Rictor (Rapamycin-insensitive companion of mTOR) in Mus musculus [Q6QI06]

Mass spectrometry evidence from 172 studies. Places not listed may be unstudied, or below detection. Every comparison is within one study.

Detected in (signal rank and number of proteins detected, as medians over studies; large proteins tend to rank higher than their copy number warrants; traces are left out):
MH22a cells: #730 of 6300 (1 study)
ML-1 cells: #1500 of 7000 (1 study)
lung adenocarcinoma cells: #1300 of 5500 (1 study)
cortical GFP-negative cells: #1200 of 4700 (1 study)
cancer-associated fibroblasts: #1600 of 5500 (1 study)
full-grown oocytes: #1300 of 3200 (2 studies, 1200 to 1400)
late 2-cell embryo: #1700 of 5200 (2 studies, 1600 to 1700)
late 1-cell embryo: #1700 of 5200 (2 studies, 1600 to 1800)
glomeruli: #2300 of 9700 (1 study)
spermatocytes: #2000 of 7000 (1 study)
MII oocytes: #1800 of 5200 (3 studies, 1500 to 1800)
cortical astrocytes: #2000 of 6500 (1 study)
fetal liver HSPCs: #1600 of 3800 (1 study)
embryo head: #2400 of 7400 (1 study)
Hepa 1-6 cells: #2500 of 7800 (1 study)
MIN6 cells: #2600 of 8300 (1 study)
NSC-34 cells: #2300 of 6300 (1 study)
lung fibroblasts: #2500 of 7100 (1 study)
cerebral cortex: #2400 of 6600 (3 studies, 2300 to 3200)
T-cell blasts: #1900 of 4100 (1 study)
mini-oocytes: #2400 of 6000 (1 study)
1-cell embryo: #1500 of 2500 (1 study)
podocytes: #2700 of 7400 (1 study)
B16-F10 cells: #2700 of 7400 (1 study)
subcutaneous adipose tissue: #2900 of 8700 (1 study)
iKras PDAC cells: #2200 of 5100 (1 study)
2-cell embryo: #1500 of 2200 (1 study)
embryonic stem cells: #2500 of 6100 (6 studies, 1600 to 4600)
fibroblasts: #2900 of 7900 (1 study)
spermatogonia: #2500 of 5900 (2 studies, 2100 to 2900)
pancreatic islets: #3100 of 8500 (2 studies, 2000 to 4100)
visceral adipose tissue: #3100 of 8700 (1 study)
B cells: #2800 of 6800 (2 studies, 2100 to 3600)
oocytes: #2100 of 3700 (3 studies, 1800 to 3000)
liver sinusoidal endothelial cells: #2900 of 6500 (1 study)
mast cells: #2900 of 6600 (1 study)
activated CD4+ T cells: #2500 of 4600 (2 studies, 2400 to 2600)
lymph node T cells: #3100 of 7000 (1 study)
LLC cells: #2800 of 5500 (1 study)
B16 cells: #2800 of 5600 (1 study)
E0771 cells: #2900 of 6000 (1 study)
Th2 cells: #3200 of 7200 (2 studies, 2300 to 4200)
colon epithelial cells: #3300 of 7300 (2 studies, 3200 to 3400)
brown adipose tissue: #3500 of 7900 (1 study)
thalamus: #3800 of 8800 (1 study)
LM3 cells: #3100 of 5800 (1 study)
kidney: #3300 of 6800 (3 studies, 2600 to 3900)
natural killer cells: #2800 of 4600 (1 study)
hepatoma cells: #3800 of 8600 (1 study)
N9 microglia: #3300 of 6300 (1 study)
testis: #3700 of 7800 (4 studies, 1600 to 5000)
Th17 cells: #3300 of 6000 (1 study)
hippocampus: #3700 of 7300 (5 studies, 1700 to 4500)
naive CD4+ T cells: #2700 of 3800 (1 study)
brain: #3400 of 6100 (11 studies, middle half 3100 to 3600)
embryonic fibroblasts: #3600 of 6900 (11 studies, middle half 3500 to 4200)
striatum: #3900 of 8300 (2 studies, 2500 to 5400)
MutuDC cells: #3600 of 6400 (1 study)
pancreas: #4000 of 7900 (1 study)
kidney glomerulus: #4200 of 8800 (1 study)
somites: #3900 of 7500 (1 study)
posterior presomitic mesoderm: #3900 of 7400 (1 study)
liver: #3700 of 6500 (17 studies, middle half 2800 to 4400)
anterior presomitic mesoderm: #4000 of 7500 (1 study)
corpus callosum: #3100 of 4500 (1 study)
cortical neurons: #3600 of 6200 (4 studies, 3200 to 4700)
CD4+ T cells: #3900 of 7100 (2 studies, 3500 to 4400)
mIMCD-3 cells: #3300 of 5100 (2 studies, 3000 to 3600)
C2C12 cells: #4000 of 7200 (1 study)
Ba/F3 cells: #3300 of 4900 (1 study)
prefrontal cortex: #3800 of 6200 (1 study)
spinal cord: #4100 of 6900 (1 study)
NIH-3T3 cells: #4100 of 6800 (3 studies, 1700 to 4500)
spinal cord macrophages: #4600 of 8400 (1 study)
blood progenitor cells: #4600 of 8300 (1 study)
ovary: #4500 of 7900 (1 study)
CD8+ T cells: #4500 of 7700 (5 studies, 2200 to 5500)
tenocytes: #4000 of 6200 (1 study)
γδT17 cells: #4100 of 6100 (1 study)
hypothalamus: #4100 of 6000 (1 study)
colon epithelium (Mus musculus with Citrobacter rodentium): #4300 of 6300 (1 study)
thymus: #4800 of 8000 (1 study)
thoracic aorta: #4800 of 7900 (1 study)
brain endothelial cells: #4600 of 7200 (1 study)
cerebellum: #4600 of 7000 (2 studies, 4500 to 4600)
lung: #5000 of 7900 (7 studies, 2400 to 5700)
kidney tubules: #4500 of 6600 (1 study)
IMG microglial cells: #5100 of 8100 (1 study)
T cells: #4900 of 7400 (1 study)
pancreatic cancer cells: #4800 of 7100 (1 study)
dorsal root ganglion: #5400 of 8800 (2 studies, 5300 to 5500)
colon: #5400 of 8800 (3 studies, 1400 to 6400)
BV-2 cells: #4900 of 7100 (2 studies, 4200 to 5600)
glomerulus: #5000 of 7400 (2 studies, 4400 to 5600)
primary neurons: #5600 of 9200 (1 study)

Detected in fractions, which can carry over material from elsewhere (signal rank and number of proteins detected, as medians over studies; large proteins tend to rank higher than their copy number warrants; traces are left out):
T-cell blasts, T-cell immunological synaptosomes: #720 of 3300 (1 study)
cerebral cortex, synaptoneurosomes: #2100 of 8600 (1 study)

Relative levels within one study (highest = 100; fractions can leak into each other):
late 2-cell embryo 100, late 1-cell embryo 99, 4-cell embryo 94, MII oocytes 92, down to blastocyst 41
fractions of 4T1 cells: blebbisomes 100, small extracellular vesicles 94, large extracellular vesicles 88, 2800 g pellet 28, down to motile vesicles 23

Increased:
splenic CD23+ B cells from mice, purified and stimulated in vitro | TLR9 ligand added vs none, in wild-type B cells stimulated with anti-IgM and anti-CD40 | 1.6× (n=4)
splenic CD23+ B cells from mice, purified and stimulated in vitro | TLR9 ligand added vs none, in Rock1 knockout B cells stimulated with anti-IgM and anti-CD40 | 1.6× (n=4)
mouse kidney medullary (KM) cells | ethanol vs untreated, in wild-type cells | quantified only in WT EtOH (n=3)
cytoplasmic fraction of livers from 3-month-old C57BL/6 mice | hepatocyte-specific Atg7 knockout vs control | 2×
MutuDC dendritic cell line from mouse | CpG vs mock | 1.7× (n=3)
oocytes isolated from mouse ovaries | postnatal day 15 vs day 10 | 1.7× (n=6)
sorted male germ cells from mouse testis | round spermatids vs late diplotene spermatocytes | 2.8× (n=3)

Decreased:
B cells purified from lymph nodes of adult C57BL/6 mice | anti-IgM + anti-CD40 + IL-4 (40 h) vs naive | 1.7× (n=3)
B cells purified from lymph nodes of adult C57BL/6 mice | anti-IgM + IL-4 (40 h) vs naive | 1.7× (n=3)
blastocysts from C57BL/6J female x PWK/PhJ male mice, cultured in vitro from 8-cell embryos vs full-grown oocytes of C57BL/6J female mice | blastocyst vs full-grown oocyte | quantified only in Full-grown oocyte (n=2)
EpCAM+ colonic epithelial cells sorted from distal colon of C57BL/6 mice | wild-type C. rodentium-attached cells (6 dpi) vs uninfected | 1.4× (n=3)
EpCAM+ colonic epithelial cells sorted from distal colon of C57BL/6 mice | CRM12 C. rodentium-attached cells (6 dpi) vs uninfected | 1.3× (n=3)
cytoplasmic fraction of livers from 3-month-old C57BL/6 mice | p62 T352A knock-in vs p62 wild type, both with hepatocyte Atg7 knockout | 1.8×
cultured primary mouse mast cells | IgE, IL-4 and IL-33 vs untreated | 1.5× (n=4)
oocyte-like cells (mini-oocytes) induced in culture from mouse embryonic stem cells vs fully grown oocytes collected from ovaries of mice | 4F mini-oocytes (day 21) vs in vivo fully grown oocytes | 3.2× (n=3)
oocyte-like cells (mini-oocytes) induced in culture from mouse embryonic stem cells vs fully grown oocytes collected from ovaries of mice | 8F mini-oocytes (day 21) vs in vivo fully grown oocytes | 4.1× (n=3)
mouse RAW264.7 macrophage cell line | IFN-γ and LPS (24 h) vs untreated | 2.1× (n=3, technical repeats)

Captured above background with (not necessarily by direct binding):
Strep-Tactin pull-downs from in vitro activated primary NK cells of mTOR-One-Strep-tag knock-in mice vs Strep-Tactin pull-downs from in vitro activated primary NK cells of wild-type mice (untagged control) | mTOR-OST pull-down vs wild-type untagged pull-down, both with IL-18 for 15 min | 29× (n=3)
streptavidin pull-downs of APEX2-biotinylated proteins from the substantia nigra pars compacta of adult mice with Anxa1-Cre-targeted dopamine neurons | Anxa1-Cre APEX2 pull-down vs Cre-negative control, Lrrk2 G2019S vehicle | quantified only in G2019S vehicle (n=3)

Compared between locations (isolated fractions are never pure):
extracellular vesicles from mouse 4T1 breast cancer cells | MoVes vs small EVs | 3.1× lower (n=3)
extracellular vesicles from mouse 4T1 breast cancer cells | MoVes vs large EVs | 3.7× lower (n=3)
mouse neural stem cells | nucleus vs whole cell input | 2.6× lower (n=4)
Mus musculus T-cell blasts | TIS vs parental cell lysate | 7.2× higher (n=3)
Mus musculus T-cell blasts | exosomes vs parental cell lysate | 1.6× higher (n=3)

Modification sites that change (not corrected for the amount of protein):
S1155 phosphorylation (UID120668): mouse IB10 embryonic stem cells | 0.1 Gy X-rays vs unirradiated, 0.5 h after irradiation | 1.8× higher (n=6)
S1173 phosphorylation (Q6QI06): mouse 3T3-L1 adipocytes differentiated in culture | insulin (100 nM, 10 min) vs no insulin, in control cells | 2.4× higher (n=6)
S1173 phosphorylation (Q6QI06): mouse 3T3-L1 adipocytes differentiated in culture | chronic insulin vs untreated, both insulin-stimulated | 3.2× lower (n=4)
S1173 phosphorylation (Q6QI06): ULK1/ULK2 double knockout mouse embryonic fibroblasts | HBSS starvation (1 h) vs fed DMEM, in ULK1-re-expressing cells | 2.1× lower (n=5)
S1173 and/or S1176 phosphorylation (Q6QI06): mouse Ba/F3 pro-B cells expressing JAK2 V617F | Ybx1 shRNA knockdown vs non-targeting shRNA | 1.6× higher (n=4)
S1176 phosphorylation (Q6QI06): mouse 3T3-L1 adipocytes differentiated in culture | insulin (100 nM, 10 min) vs no insulin, in control cells | 3.1× higher (n=6)
S1176 phosphorylation (Q6QI06): mouse 3T3-L1 adipocytes differentiated in culture | chronic insulin vs untreated, both insulin-stimulated | 2.4× lower (n=4)
S1176 phosphorylation (Q6QI06): mouse Ba/F3 pro-B cells expressing JAK2 | EPO vs untreated, wild-type JAK2 | quantified only in WT untreated (n=4)
S1176 phosphorylation (Q6QI06): ULK1/ULK2 double knockout mouse embryonic fibroblasts | HBSS starvation (1 h) vs fed DMEM, in ULK1-re-expressing cells | 2.4× lower (n=5)
S1234 phosphorylation (Q6QI06): 3T3-L1 adipocytes differentiated in culture from fibroblasts | insulin stimulation vs no insulin, both untreated | 2.7× higher (n=4)
S1234 phosphorylation (Q6QI06): mouse Ba/F3 pro-B cells expressing JAK2 | JAK2 V617F vs wild-type JAK2, both untreated | 1.9× higher (n=4)
S1352 phosphorylation (Q6QI06): ULK1/ULK2 double knockout mouse embryonic fibroblasts | HBSS starvation (1 h) vs fed DMEM, in ULK1-re-expressing cells | 3× lower (n=5)
S1384 phosphorylation (Q6QI06): mouse embryonic fibroblast lysate immobilized on beads, on-bead in vitro kinase assay | wild-type ULK1 vs kinase-dead ULK1 | 8.2× lower (n=3)
S1384 phosphorylation (Q6QI06): cultured hippocampal neurons from mouse embryos (DIV21) | high KCl (56 mM, 5 min) vs low KCl (5.6 mM, 5 min) | 1.9× lower (n=4)
S1384 and/or S1387 phosphorylation (Q6QI06): mouse Ba/F3 pro-B cells expressing JAK2 | EPO vs untreated, wild-type JAK2 | 1.7× lower (n=4)
S1384 and/or S1387 phosphorylation (Q6QI06): mouse Ba/F3 pro-B cells expressing JAK2 V617F | Ybx1 shRNA knockdown vs non-targeting shRNA | 1.6× higher (n=4)
S1384 and/or S1387 phosphorylation (Q6QI06): mouse embryonic stem cells (E14TG2a) differentiated towards epiblast-like cells | 72 h of epiblast-like cell induction vs untreated | 2.6× lower (n=4)
S1387 phosphorylation (Q6QI06): hippocampus of adult male C57BL/6N mice | pilocarpine-induced status epilepticus vs mock treatment, both 4 h after, diazepam given to both | 1.6× lower (n=4)
S1576 phosphorylation (Q6QI06): mouse Ba/F3 pro-B cells expressing JAK2 V617F | Ybx1 shRNA knockdown vs non-targeting shRNA | 1.6× higher (n=4)
S1576 phosphorylation (Q6QI06): mouse embryonic stem cells grown in SILAC medium | etoposide (0.5 µM, 4 h) vs untreated | 1.6× higher (n=2)
S1591 phosphorylation (Q6QI06): hippocampus of adult male C57BL/6N mice | pilocarpine-induced status epilepticus vs mock treatment, both 4 h after, diazepam given to both | 1.5× lower (n=4)
S21 phosphorylation (Q6QI06): mouse 3T3-L1 adipocytes differentiated in culture | chronic insulin vs untreated, both insulin-stimulated | 2× lower (n=4)
S21 phosphorylation (Q6QI06): mouse Ba/F3 pro-B cells expressing JAK2 | ruxolitinib and EPO vs EPO alone, wild-type JAK2 | 1.8× higher (n=4)
S21 phosphorylation (Q6QI06): mouse Ba/F3 cells expressing FLT3-ITD with the insertion in the juxtamembrane domain | quizartinib (24 h) vs untreated | 2.3× lower (n=4)
T1331 phosphorylation (Q6QI06): cortex of 4-6 week-old mice | TrkC D240A;D242A knock-in vs wild type | 1.5× higher (n=4)
Y1268 phosphotyrosine (Q6QI06): mouse NMuMG mammary epithelial cells stably expressing the indicated construct | Fgfr2 lacking exon 18 vs full-length Fgfr2 | 2.5× lower (n=3)